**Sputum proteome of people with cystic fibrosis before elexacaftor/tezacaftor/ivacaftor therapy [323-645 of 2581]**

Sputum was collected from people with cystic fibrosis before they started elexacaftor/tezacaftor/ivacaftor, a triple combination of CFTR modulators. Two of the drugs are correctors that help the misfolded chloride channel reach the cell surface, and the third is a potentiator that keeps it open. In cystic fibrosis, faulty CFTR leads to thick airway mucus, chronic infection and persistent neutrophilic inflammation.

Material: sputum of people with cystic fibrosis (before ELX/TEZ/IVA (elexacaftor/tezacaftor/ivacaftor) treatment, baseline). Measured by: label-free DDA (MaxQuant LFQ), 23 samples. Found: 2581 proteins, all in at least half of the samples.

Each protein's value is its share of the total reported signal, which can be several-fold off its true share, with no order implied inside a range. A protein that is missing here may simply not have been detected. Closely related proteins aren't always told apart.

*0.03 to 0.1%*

- ARPC5
- CA6
- CTSD
- GNB2
- IFITM3/IFITM1
- LBR
- ME2
- MME
- SPRR3

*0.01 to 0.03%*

- A2ML1
- ACAA1
- ACADVL
- ACOX1
- ADISSP
- ADSS2
- AGA
- AKR1A1
- AKR7A2
- ALDH3B1
- AMPD3
- ANP32E
- ANPEP
- ANXA7
- AP1B1
- APAF1
- APEH
- APOB
- APOD
- APRT
- ARAP1
- ARF4
- ARHGAP1
- ARHGAP4
- ARHGAP45
- ARHGAP9
- ARHGDIA
- ARHGEF6
- ARL8B
- ASAH1
- ATP5MF
- ATP5PD
- ATP5PO
- ATP6V1A
- ATP6V1G1
- BAIAP2
- BANF1
- BASP1
- BLMH
- BZW1
- C1QBP
- C5
- C5AR1
- CAPG
- CAPZA2
- CAPZB
- CD59
- CDC5L
- CFAP251
- CFB
- CNDP2
- COPA
- COPB2
- COTL1
- COX4I1
- COX5A
- COX5B
- COX7A2
- CPNE1
- CPPED1
- CRISP3
- CRNN
- CROCC
- CSK
- CST2
- CST5
- CSTB
- CTSC
- CYCS
- CYFIP2
- CYRIB
- DDOST
- DDT/DDTL
- DDX3X
- DECR1
- DHX15
- DIAPH1
- DNM2
- DOCK2
- DYNC1H1
- EEF1G
- EEF2
- EIF4A1
- ERLIN2
- ERO1A
- ERP44
- ESYT1
- ETHE1
- EZR
- FABP5
- FBP1
- FCAR
- FCGR3A
- FCN1
- FGA
- FH
- FKBP2
- FLOT1
- FLOT2
- FMNL1
- FN1
- FPR1
- FPR2
- GALNS
- GANAB
- GARS1
- GBE1
- GC
- GGH
- GIT2
- GMFG
- GMIP
- GNAI3
- GNAQ
- GNAS
- GNB1
- GNS
- GOLGA4
- GPD2
- GUSB
- GYG1
- GYS1
- H1-3
- H1-5
- HADHA
- HADHB
- HCK
- HLA-DRA
- HM13
- HNRNPA2B1
- HNRNPC/HNRNPCL4/HNRNPCL1/…
- HNRNPH1
- HNRNPK
- HNRNPM
- HSD17B11
- HSPA6/HSPA7
- HSPA9
- HSPE1
- IDH1
- IGHV2-70D/IGHV2-70
- IGHV3-49
- IGHV4-34/IGHV4-38-2/IGHV4-30-4/…
- IGHV5-51
- IGKV1-33/IGKV1D-33
- IGKV1-5
- IGKV2-28/IGKV2D-28
- IGLV1-47
- IGLV1-51
- IGLV3-19
- IGLV3-25
- IGLV7-46/IGLV7-43
- IMPDH2
- IQGAP2
- JUP
- KLK1
- KPNB1
- KRT10
- KRT16
- KRT2
- KRT76
- KRT78
- KRT9
- LMAN2
- LMNB1
- LPCAT2
- LSM5
- LTB4R
- MAPK14
- MEFV
- MFSD10
- MMP10
- MUC1
- MUC4
- MUC7
- MYH14
- MYL12A/MYL12B/MYL9
- MYO1G
- NAGK
- NCOA3
- NCSTN
- NHERF1
- NIPSNAP3A
- NLRC4
- NLRX1
- NME2/NME2P1
- NNT
- NPC2
- NPEPPS
- NSF
- NT5C2
- OGDH
- PADI4
- PDCD10
- PDCD6
- PDCD6IP
- PDIA4
- PDK3
- PGLS
- PGM1
- PGM2
- PHB2
- PLEK
- PLEKHO2
- PLS3
- PLSCR1
- PLTP
- PPP2CA/PPP2CB
- PPP2R1A
- PRB1
- PRB4
- PRCP
- PRDX1
- PRKCB
- PRKCD
- PRKCSH
- PRKDC
- PROM1
- PRR4
- PRSS57
- PSMA1
- PSMA2
- PSMA5
- PSMA7/PSMA8
- PSMB1
- PSMB8
- PSMB9
- PSME1
- PTPRC
- QPCT
- QSOX1
- RAB10
- RAB11B/RAB11A
- RAB31
- RAB5C
- RAB8A
- RAC1/RAC3
- RALA
- RAN
- RAP1A
- RBL1
- REEP5
- RGS14
- RHOG
- RNASET2
- RNPEP
- RO60
- RPIA
- RPLP1
- RPN1
- RPN2
- RPS16
- RPS6KA1
- RTN3
- S100A7
- SCP2
- SEC11A
- SERPINA4
- SERPINA6
- SERPINB3
- SERPINF2
- SLC15A4
- SLC16A3
- SLC26A4
- SLC44A2
- SLC7A11
- SMIM22
- SNRPB/SNRPN
- SNRPD3
- SOD1
- SPACA9
- SPCS3
- SSR1
- STEAP4
- STIM1
- STRADA
- SULT1A1/SULT1A2
- SUN2
- SYK
- SYNGR2
- SYPL1
- TAGLN2
- TAOK3
- TCIRG1
- TGM3
- THEMIS2
- TLN1
- TMED10
- TOR1AIP1
- TPM3
- TSN
- TSPAN1
- TSPO
- TUBA1A/TUBA3D/TUBA3C/…
- TWF2
- TXNRD1
- TYMP
- U2AF1/U2AF1L4
- UBE2D3/UBE2D2
- UBE2N/UBE2NL
- UGP2
- UNC13D
- VASP
- VAV1
- VCL
- VCP
- VDAC1
- VDAC2
- VDAC3
- VPS35
- VTA1
- VTN
- WARS1
- WFDC2
- XRCC5